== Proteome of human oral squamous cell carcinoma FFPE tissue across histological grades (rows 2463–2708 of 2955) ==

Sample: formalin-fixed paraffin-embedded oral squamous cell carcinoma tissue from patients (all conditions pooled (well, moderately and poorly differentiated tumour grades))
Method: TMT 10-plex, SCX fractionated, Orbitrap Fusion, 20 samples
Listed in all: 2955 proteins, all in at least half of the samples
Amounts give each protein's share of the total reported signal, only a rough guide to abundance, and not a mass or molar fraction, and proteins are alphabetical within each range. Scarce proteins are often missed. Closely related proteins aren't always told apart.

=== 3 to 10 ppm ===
gene or accession	protein name
1007391942	NP_001308154.1#HDAC6#10013#histone deacetylase 6 isoform a
1017029415	NP_001309722.1#IDE#3416#insulin-degrading enzyme isoform 3
1021311897	NP_001310481.1#TRADD#8717#tumor necrosis factor receptor type 1-associated DEATH domain protein
1023300935	NP_001311148.1#HMGCS1#3157#hydroxymethylglutaryl-CoA synthase, cytoplasmic isoform 1
1034555659	XP_016855834.1#NEK7#140609#PREDICTED: serine/threonine-protein kinase Nek7 isoform X1
1034560035	XP_016857235.1#ENAH#55740#PREDICTED: protein enabled homolog isoform X1
1034569319	XP_016872064.1#SVIL#6840#PREDICTED: supervillin isoform X1
1034578275	XP_016874389.1#DGKA#1606#PREDICTED: diacylglycerol kinase alpha isoform X1
1034579906	XP_016874898.1#TAOK3#51347#PREDICTED: serine/threonine-protein kinase TAO3 isoform X1
1034586119	XP_016876453.1#TRAPPC6B#122553#PREDICTED: trafficking protein particle complex subunit 6B isoform X1
1034595786	XP_016879096.1#SULT1A1#6817#PREDICTED: sulfotransferase 1A1 isoform X3
1034607183	XP_016882067.1#CCDC9#26093#PREDICTED: coiled-coil domain-containing protein 9 isoform X1
1034611085	XP_016858664.1#STAMBP#10617#PREDICTED: STAM-binding protein isoform X1
1034628960	XP_016884289.1#ARSA#410#PREDICTED: arylsulfatase A isoform X1
1034629309	XP_016884395.1#BID#637#PREDICTED: BH3-interacting domain death agonist isoform X1
1034629622	XP_016884480.1#ASCC2#84164#PREDICTED: activating signal cointegrator 1 complex subunit 2 isoform X1
1034632112	XP_016861499.1#NBEAL2#23218#PREDICTED: neurobeachin-like protein 2 isoform X1
1034641076	XP_016864075.1#WFS1#7466#PREDICTED: wolframin isoform X1
1034649985	XP_016866269.1#RPL7L1#285855#PREDICTED: 60S ribosomal protein L7-like 1 isoform X1
1034650321	XP_016866367.1#MLLT4#4301#PREDICTED: afadin isoform X1
10800412	NP_036458.2#MAPRE3#22924#microtubule-associated protein RP/EB family member 3
10864021	NP_067033.1#TRAPPC1#58485#trafficking protein particle complex subunit 1
10947137	NP_005683.2#ABCF2#10061#ATP-binding cassette sub-family F member 2 isoform b
109948283	NP_055693.4#PUM3#9933#pumilio homolog 3
11024700	NP_036590.1#TIMM13#26517#mitochondrial import inner membrane translocase subunit Tim13
11415040	NP_068813.1#ST14#6768#suppressor of tumorigenicity 14 protein
115529484	NP_598000.2#CD109#135228#CD109 antigen isoform 1 preproprotein
11596859	NP_071344.1#MRPL17#63875#39S ribosomal protein L17, mitochondrial
116256358	NP_004857.4#SCAMP1#9522#secretory carrier-associated membrane protein 1 isoform 1
116805327	NP_064551.3#MCCC1#56922#methylcrotonoyl-CoA carboxylase subunit alpha, mitochondrial isoform 1 precursor
118582275	NP_003093.2#SOD3#6649#extracellular superoxide dismutase
13128992	NP_076943.1#C19orf43#79002#uncharacterized protein C19orf43
13376259	NP_079120.1#NUP85#79902#nuclear pore complex protein Nup85 isoform 1
13386490	NP_085053.1#LIMD2#80774#LIM domain-containing protein 2
13559514	NP_060895.1#PI4K2A#55361#phosphatidylinositol 4-kinase type 2-alpha
13654270	NP_112483.1#LAS1L#81887#ribosomal biogenesis protein LAS1L isoform 1
13654278	NP_112487.1#SLIRP#81892#SRA stem-loop-interacting RNA-binding protein, mitochondrial isoform 1 precursor
13899221	NP_113603.1#GSDMC#56169#gasdermin-C
13994259	NP_114108.1#MRPS5#64969#28S ribosomal protein S5, mitochondrial isoform a
140972063	NP_115984.3#PPP1R9B#84687#neurabin-2
14269586	NP_110438.1#MRPS26#64949#28S ribosomal protein S26, mitochondrial
145275213	NP_000496.2#F12#2161#coagulation factor XII preproprotein
14670392	NP_115784.1#BAZ1B#9031#tyrosine-protein kinase BAZ1B
148277037	NP_055726.3#AAK1#22848#AP2-associated protein kinase 1
148539876	NP_001610.2#ADRBK1#156#beta-adrenergic receptor kinase 1
15011918	NP_005756.2#ATP6AP2#10159#renin receptor precursor
150417999	NP_075567.2#UBE2Z#65264#ubiquitin-conjugating enzyme E2 Z
15147335	NP_066018.1#NCOA5#57727#nuclear receptor coactivator 5
153218487	NP_714916.3#KDELC2#143888#KDEL motif-containing protein 2 precursor
156104891	NP_002087.2#GTF2F1#2962#general transcription factor IIF subunit 1
156104908	NP_002462.2#MYH6#4624#myosin-6
156142176	NP_054896.2#TIMM21#29090#mitochondrial import inner membrane translocase subunit Tim21 precursor
157653329	NP_002584.2#PCOLCE#5118#procollagen C-endopeptidase enhancer 1 precursor
16418381	NP_443107.1#VPS26B#112936#vacuolar protein sorting-associated protein 26B
166235178	NP_001107579.1#PDLIM3#27295#PDZ and LIM domain protein 3 isoform b
166706909	NP_006811.2#IFI44L#10964#interferon-induced protein 44-like
167466215	NP_002200.2#ITGAL#3683#integrin alpha-L isoform a precursor
167736389	NP_001108072.1#SZRD1#26099#SUZ domain-containing protein 1 isoform 1
171184445	NP_588612.2#MYOZ3#91977#myozenin-3
171846268	NP_005717.3#TSFM#10102#elongation factor Ts, mitochondrial isoform 2 precursor
178557739	NP_001002029.3#C4B#721#complement C4-B preproprotein
17978479	NP_072097.2#VPS16#64601#vacuolar protein sorting-associated protein 16 homolog isoform 1
18677731	NP_570719.1#MOB3A#126308#MOB kinase activator 3A
18765694	NP_001926.2#DPP4#1803#dipeptidyl peptidase 4
188528628	NP_149100.2#PNPT1#87178#polyribonucleotide nucleotidyltransferase 1, mitochondrial precursor
190014623	NP_055768.3#DIS3#22894#exosome complex exonuclease RRP44 isoform a
194018537	NP_002757.2#PRPSAP1#5635#phosphoribosyl pyrophosphate synthase-associated protein 1
19526773	NP_071933.2#ATG3#64422#ubiquitin-like-conjugating enzyme ATG3 isoform 1
197333737	NP_001127958.1#GBP5#115362#guanylate-binding protein 5
20070284	NP_057326.2#EMCN#51705#endomucin isoform 1 precursor
20127446	NP_002204.2#ITGB5#3693#integrin beta-5 precursor
20149680	NP_078895.2#FN3KRP#79672#ketosamine-3-kinase
206725526	NP_694985.29#SIPA1#6494#signal-induced proliferation-associated protein 1
209862901	NP_001129522.1#DHRS1#115817#dehydrogenase/reductase SDR family member 1
21264355	NP_003070.3#SMARCE1#6605#SWI/SNF-related matrix-associated actin-dependent regulator of chromatin subfamily E member 1
21314632	NP_003029.2#SLC1A4#6509#neutral amino acid transporter A isoform 1
21361097	NP_004116.2#DNAJC25-GNG10#552891#DNAJC25-GNG10 protein precursor
21361340	NP_002084.2#GSK3B#2932#glycogen synthase kinase-3 beta isoform 1
21361559	NP_003376.2#VSNL1#7447#visinin-like protein 1
21361659	NP_060555.2#IPO9#55705#importin-9
21361741	NP_057569.2#VTA1#51534#vacuolar protein sorting-associated protein VTA1 homolog isoform a
21618349	NP_659731.1#MAP2K3#5606#dual specificity mitogen-activated protein kinase kinase 3 isoform B
21735616	NP_663318.1#APOL1#8542#apolipoprotein L1 isoform b precursor
22035646	NP_663615.1#APOL3#80833#apolipoprotein L3 isoform 1
222144293	NP_002255.3#KPNA1#3836#importin subunit alpha-5
22219465	NP_671701.1#NUDT2#318#NUDT2 gene product
223278379	NP_055994.2#RRP12#23223#RRP12-like protein isoform 1
223671870	NP_001093326.2#IKBKG#8517#NF-kappa-B essential modulator isoform b
224591430	NP_001139197.1#LYAR#55646#cell growth-regulating nucleolar protein
224809414	NP_001139194.1#HOMER3#9454#homer protein homolog 3 isoform 1
225579074	NP_001139373.1#SARS2#54938#serine--tRNA ligase, mitochondrial isoform a precursor
225703079	NP_077274.3#MBOAT7#79143#lysophospholipid acyltransferase 7 isoform 1
225703102	NP_001111.3#MFSD10#10227#major facilitator superfamily domain-containing protein 10
23308751	NP_689953.1#HIBADH#11112#3-hydroxyisobutyrate dehydrogenase, mitochondrial precursor
237649012	NP_001153408.1#EBNA1BP2#10969#probable rRNA-processing protein EBP2 isoform 1
238231397	NP_653317.2#CCDC12#151903#coiled-coil domain-containing protein 12 1
24308043	NP_056143.1#AHCYL2#23382#adenosylhomocysteinase 3 isoform a
24431950	NP_004688.2#PRPF4#9128#U4/U6 small nuclear ribonucleoprotein Prp4 isoform 1
255308875	NP_001157289.1#DHCR7#1717#7-dehydrocholesterol reductase
261278370	NP_001159725.1#TBXAS1#6916#thromboxane-A synthase isoform 3
264681558	NP_079436.4#WDR26#80232#WD repeat-containing protein 26 isoform a
294832006	NP_001171062.1#PPP2R2A#5520#serine/threonine-protein phosphatase 2A 55 kDa regulatory subunit B alpha isoform isoform 2
29570798	NP_002694.3#PPAT#5471#amidophosphoribosyltransferase precursor
302699237	NP_886553.3#EIF4G1#1981#eukaryotic translation initiation factor 4 gamma 1 isoform 1
31543818	NP_003713.3#TP63#8626#tumor protein 63 isoform 1
315583337	NP_060692.2#PARVA#55742#alpha-parvin
31563534	NP_852136.1#RFC2#5982#replication factor C subunit 2 isoform 1
31657129	NP_036525.1#PFAS#5198#phosphoribosylformylglycinamidine synthase
31657142	NP_852478.1#ITGA1#3672#integrin alpha-1 precursor
318067961	NP_001188292.1#HMGN3#9324#high mobility group nucleosome-binding domain-containing protein 3 isoform d
32307148	NP_858058.1#OGT#8473#UDP-N-acetylglucosamine--peptide N-acetylglucosaminyltransferase 110 kDa subunit isoform 1
33286428	NP_036376.2#SLC7A8#23428#large neutral amino acids transporter small subunit 2 isoform a
33286446	NP_031372.2#OGFR#11054#opioid growth factor receptor
33356547	NP_004517.2#MCM2#4171#DNA replication licensing factor MCM2
34328930	NP_000874.2#IMPDH1#3614#inosine-5'-monophosphate dehydrogenase 1 isoform a
346986435	NP_001231367.1#ARG1#383#arginase-1 isoform 1
374532817	NP_001243415.1#GOLGB1#2804#golgin subfamily B member 1 isoform 1
377652331	NP_001243711.1#SEPT4#5414#septin-4 isoform 5
38093643	NP_938015.1#SMYD1#150572#histone-lysine N-methyltransferase SMYD1
38327634	NP_006764.3#DDX18#8886#ATP-dependent RNA helicase DDX18
38683807	NP_115593.3#ANKRD17#26057#ankyrin repeat domain-containing protein 17 isoform a
40068485	NP_073745.2#VWA1#64856#von Willebrand factor A domain-containing protein 1 isoform 1 precursor
40789233	NP_064708.1#COQ9#57017#ubiquinone biosynthesis protein COQ9, mitochondrial precursor
41281564	NP_054742.2#WDR37#22884#WD repeat-containing protein 37
41281911	NP_848018.1#CCDC50#152137#coiled-coil domain-containing protein 50 long isoform
41872389	NP_079483.3#FLAD1#80308#FAD synthase isoform 1
42403575	NP_963849.1#FHL2#2274#four and a half LIM domains protein 2 isoform a
4501987	NP_001124.1#AFM#173#afamin precursor
4502577	NP_001216.1#CASP4#837#caspase-4 isoform alpha precursor
4502891	NP_001284.1#CLNS1A#1207#methylosome subunit pICln isoform a
4503247	NP_003674.1#RRP1#8568#ribosomal RNA processing protein 1 homolog A
4503349	NP_001366.1#DNASE2#1777#deoxyribonuclease-2-alpha precursor
4504809	NP_002220.1#JUNB#3726#transcription factor jun-B
4505751	NP_002619.1#PFN2#5217#profilin-2 isoform b
4505863	NP_002649.1#PLAU#5328#urokinase-type plasminogen activator isoform 1 preproprotein
4505995	NP_002697.1#PPM1B#5495#protein phosphatase 1B isoform 1
4506489	NP_002906.1#RFC3#5983#replication factor C subunit 3 isoform 1
4506919	NP_000190.1#SGSH#6448#N-sulphoglucosamine sulphohydrolase precursor
4507127	NP_003084.1#SNRPC#6631#U1 small nuclear ribonucleoprotein C
4507185	NP_003115.1#SPR#6697#sepiapterin reductase
4557010	NP_001601.1#ACP2#53#lysosomal acid phosphatase isoform 1 precursor
46249395	NP_006055.3#RRAGB#10325#ras-related GTP-binding protein B short isoform
4757764	NP_004031.1#RHOB#388#rho-related GTP-binding protein RhoB precursor
4758208	NP_004081.1#DUSP3#1845#dual specificity protein phosphatase 3
4758442	NP_004115.1#GMFB#2764#glia maturation factor beta
4758714	NP_004519.1#MGST3#4259#microsomal glutathione S-transferase 3
4758792	NP_004544.1#NDUFS6#4726#NADH dehydrogenase [ubiquinone] iron-sulfur protein 6, mitochondrial precursor
4759154	NP_004773.1#SNAP29#9342#synaptosomal-associated protein 29
48255900	NP_003061.3#SMARCA2#6595#probable global transcription activator SNF2L2 isoform a
4826754	NP_005121.1#FGFBP1#9982#fibroblast growth factor-binding protein 1 precursor
48526509	NP_001001563.1#TIMM50#92609#mitochondrial import inner membrane translocase subunit TIM50
50428917	NP_001002264.1#EPSTI1#94240#epithelial-stromal interaction protein 1 isoform 1
50726968	NP_005917.2#MFAP1#4236#microfibrillar-associated protein 1
513126885	NP_001863.3#CPB2#1361#carboxypeptidase B2 isoform 1 preproprotein
530360517	XP_005263495.1#MTOR#2475#PREDICTED: serine/threonine-protein kinase mTOR isoform X1
530363610	XP_005271395.1#SRSF11#9295#PREDICTED: serine/arginine-rich splicing factor 11 isoform X1
530367457	XP_005264309.1#RAB11FIP5#26056#PREDICTED: rab11 family-interacting protein 5 isoform X1
530376637	XP_005248147.1#FRYL#285527#PREDICTED: protein furry homolog-like isoform X4
530380347	XP_005268405.1#GNPDA1#10007#PREDICTED: glucosamine-6-phosphate isomerase 1 isoform X1
530380665	XP_005268559.1#TCOF1#6949#PREDICTED: treacle protein isoform X1
530381804	XP_005249072.1#GNL1#2794#PREDICTED: guanine nucleotide-binding protein-like 1 isoform X1
530383142	XP_005248776.1#MYO6#4646#PREDICTED: unconventional myosin-VI isoform X1
530393284	XP_005269689.1#NT5C2#22978#PREDICTED: cytosolic purine 5'-nucleotidase isoform X1
530396663	XP_005273996.1#MACROD1#28992#PREDICTED: O-acetyl-ADP-ribose deacetylase MACROD1 isoform X1
530404919	XP_005268265.1#NEK9#91754#PREDICTED: serine/threonine-protein kinase Nek9 isoform X1
530412417	XP_005257516.1#ATP6V0A1#535#PREDICTED: V-type proton ATPase 116 kDa subunit a isoform X1
530416104	XP_005258761.1#PLD3#23646#PREDICTED: phospholipase D3 isoform X1
530417127	XP_005259254.1#USF2#7392#PREDICTED: upstream stimulatory factor 2 isoform X1
530418351	XP_005260587.1#STK4#6789#PREDICTED: serine/threonine-protein kinase 4 isoform X1
530419903	XP_005261574.1#GGA1#26088#PREDICTED: ADP-ribosylation factor-binding protein GGA1 isoform X1
530425685	XP_005260755.1#ABHD12#26090#PREDICTED: monoacylglycerol lipase ABHD12 isoform X1
530427218	XP_005272273.1#NUP214#8021#PREDICTED: nuclear pore complex protein Nup214 isoform X1
5453956	NP_006237.1#PPP2R5E#5529#serine/threonine-protein phosphatase 2A 56 kDa regulatory subunit epsilon isoform isoform a
5454166	NP_006361.1#VTI1B#10490#vesicle transport through interaction with t-SNAREs homolog 1B
54792146	NP_258411.2#TRIM47#91107#tripartite motif-containing protein 47
557357751	NP_001273429.1#NAE1#8883#NEDD8-activating enzyme E1 regulatory subunit isoform d
55749804	NP_079172.2#ERMP1#79956#endoplasmic reticulum metallopeptidase 1
55770906	NP_064581.2#XAB2#56949#pre-mRNA-splicing factor SYF1
558472822	NP_001273743.1#TNFAIP8#25816#tumor necrosis factor alpha-induced protein 8 isoform c
55953087	NP_036473.2#GTPBP4#23560#nucleolar GTP-binding protein 1
56549107	NP_001008212.1#OPTN#10133#optineurin
566006139	NP_001274355.1#UPP1#7378#uridine phosphorylase 1 isoform a
56786144	NP_060293.2#DUSP23#54935#dual specificity protein phosphatase 23
570359553	NP_001275647.1#STAT5A#6776#signal transducer and activator of transcription 5A isoform 1
57165424	NP_001008895.1#CUL4A#8451#cullin-4A isoform 1
578814598	XP_006716181.1#CACNA2D1#781#PREDICTED: voltage-dependent calcium channel subunit alpha-2/delta-1 isoform X1
578815137	XP_006716329.1#SORBS3#10174#PREDICTED: vinexin isoform X1
578815866	XP_006716583.1#EEF1D#1936#PREDICTED: elongation factor 1-delta isoform X3
578818421	XP_006717514.1#APBB1IP#54518#PREDICTED: amyloid beta A4 precursor protein-binding family B member 1-interacting protein isoform X1
578822818	XP_006719121.1#STK38L#23012#PREDICTED: serine/threonine-protein kinase 38-like isoform X1
578827046	XP_006720617.1#HDGFRP3#50810#PREDICTED: hepatoma-derived growth factor-related protein 3 isoform X1
578827468	XP_006720775.1#ADPGK#83440#PREDICTED: ADP-dependent glucokinase isoform X1
5803040	NP_006849.1#TMED1#11018#transmembrane emp24 domain-containing protein 1 precursor
61966781	NP_001013685.1#PTRHD1#391356#putative peptidyl-tRNA hydrolase PTRHD1
62460637	NP_078934.3#IPO4#79711#importin-4
631226390	NP_001278798.1#IGF2BP2#10644#insulin-like growth factor 2 mRNA-binding protein 2 isoform c
64085167	NP_001017915.1#INPP5D#3635#phosphatidylinositol 3,4,5-trisphosphate 5-phosphatase 1 isoform a
64762406	NP_006203.2#PFKFB2#5208#6-phosphofructo-2-kinase/fructose-2,6-bisphosphatase 2 isoform a
66346695	NP_001990.2#FBN2#2201#fibrillin-2 precursor
66347828	NP_065872.1#VPS13C#54832#vacuolar protein sorting-associated protein 13C isoform 2A
66529294	NP_000296.2#PON2#5445#serum paraoxonase/arylesterase 2 isoform 1
67782356	NP_001255.3#CDSN#1041#corneodesmosin precursor
67782365	NP_005547.3#KRT7#3855#keratin, type II cytoskeletal 7
6912242	NP_036228.1#APPL1#26060#DCC-interacting protein 13-alpha
6912674	NP_036569.1#SNAPIN#23557#SNARE-associated protein Snapin
74271837	NP_001028216.1#GLUL#2752#glutamine synthetase
746816144	NP_001290432.1#PPP4C#5531#serine/threonine-protein phosphatase 4 catalytic subunit isoform 1
756761773	NP_001291937.1#KIAA1715#80856#protein lunapark isoform 1 precursor
7657603	NP_055135.1#HEBP2#23593#heme-binding protein 2
7661672	NP_056399.1#POLDIP2#26073#polymerase delta-interacting protein 2 isoform 1
767904629	XP_011539879.1#PEX14#5195#PREDICTED: peroxisomal membrane protein PEX14 isoform X1
767910259	XP_011508216.1#UAP1#6675#PREDICTED: UDP-N-acetylhexosamine pyrophosphorylase isoform X1
767915000	XP_011531319.1#ATL2#64225#PREDICTED: atlastin-2 isoform X1
767918388	XP_011509586.1#FAHD2A#51011#PREDICTED: fumarylacetoacetate hydrolase domain-containing protein 2A isoform X1
767922905	XP_011531878.1#CHMP2B#25978#PREDICTED: charged multivesicular body protein 2b isoform X1
767932043	XP_011530308.1#NFKB1#4790#PREDICTED: nuclear factor NF-kappa-B p105 subunit isoform X1
767936128	XP_011541792.1#PGGT1B#5229#PREDICTED: geranylgeranyl transferase type-1 subunit beta isoform X1
767937785	XP_011535961.1#PDGFRB#5159#PREDICTED: platelet-derived growth factor receptor beta isoform X1
767945958	XP_011513885.1#C7orf50#84310#PREDICTED: uncharacterized protein C7orf50 isoform X4
767956960	XP_011516802.1#GAPVD1#26130#PREDICTED: GTPase-activating protein and VPS9 domain-containing protein 1 isoform X1
767978915	XP_011519406.1#DNAJC3#5611#PREDICTED: dnaJ homolog subfamily C member 3 isoform X1
767981023	XP_011535262.1#ACTR10#55860#PREDICTED: actin-related protein 10 isoform X1
767981400	XP_011535415.1#TNFAIP2#7127#PREDICTED: tumor necrosis factor alpha-induced protein 2 isoform X1
767981706	XP_011535542.1#STON2#85439#PREDICTED: stonin-2 isoform X1
767988616	XP_011544175.1#ARHGAP17#55114#PREDICTED: rho GTPase-activating protein 17 isoform X1
767997911	XP_011524053.1#RNMT#8731#PREDICTED: mRNA cap guanine-N7 methyltransferase isoform X1
767999390	XP_011524529.1#HDHD2#84064#PREDICTED: haloacid dehalogenase-like hydrolase domain-containing protein 2 isoform X1
768002636	XP_011526347.1#MRPL4#51073#PREDICTED: 39S ribosomal protein L4, mitochondrial isoform X1
768015660	XP_011526806.1#DIDO1#11083#PREDICTED: death-inducer obliterator 1 isoform X1
768020849	XP_011527888.1#NDUFV3#4731#PREDICTED: NADH dehydrogenase [ubiquinone] flavoprotein 3, mitochondrial isoform X1
768022751	XP_011544421.1#BCL2L13#23786#PREDICTED: bcl-2-like protein 13 isoform X1
768035908	XP_011542295.1#CASK#8573#PREDICTED: peripheral plasma membrane protein CASK isoform X1
8051584	NP_001994.2#FCN1#2219#ficolin-1 precursor
84000432	NP_659400.2#FAM91A1#157769#protein FAM91A1 isoform 1
8922328	NP_060517.1#RBM22#55696#pre-mRNA-splicing factor RBM22
8922701	NP_060708.1#AGK#55750#acylglycerol kinase, mitochondrial precursor
8923243	NP_060204.1#PALMD#54873#palmdelphin
8923857	NP_060917.1#EMC3#55831#ER membrane protein complex subunit 3
8923911	NP_061167.1#LANCL2#55915#lanC-like protein 2
91984773	NP_658985.2#NAXE#128240#NAD(P)H-hydrate epimerase precursor
92091600	NP_001035207.1#ARAP1#116985#arf-GAP with Rho-GAP domain, ANK repeat and PH domain-containing protein 1 isoform c
937834198	NP_001303243.1#PLCB3#5331#1-phosphatidylinositol 4,5-bisphosphate phosphodiesterase beta-3 isoform 1
950426350	NP_001303969.1#GLB1#2720#beta-galactosidase isoform d precursor
974987436	NP_001305894.1#EIF2B4#8890#translation initiation factor eIF-2B subunit delta isoform 4
9910270	NP_064575.1#OLFML3#56944#olfactomedin-like protein 3 isoform 1 precursor
9966849	NP_065108.1#TIGAR#57103#fructose-2,6-bisphosphatase TIGAR